**argininosuccinate synthase (LOC123054635) in Triticum aestivum**

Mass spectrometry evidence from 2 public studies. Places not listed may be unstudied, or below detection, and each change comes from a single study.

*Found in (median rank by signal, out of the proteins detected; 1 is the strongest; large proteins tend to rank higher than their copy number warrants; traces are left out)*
wheat flour: no. 360 of 1900 (1 study)
sourdough (microbial community with Triticum aestivum): no. 410 of 2500 (1 study)
root: no. 720 of 6100 (1 study)
sourdough bread (microbial community with Triticum aestivum): no. 560 of 1800 (1 study)
yeast bread (Triticum aestivum with Saccharomyces cerevisiae): no. 620 of 1400 (1 study)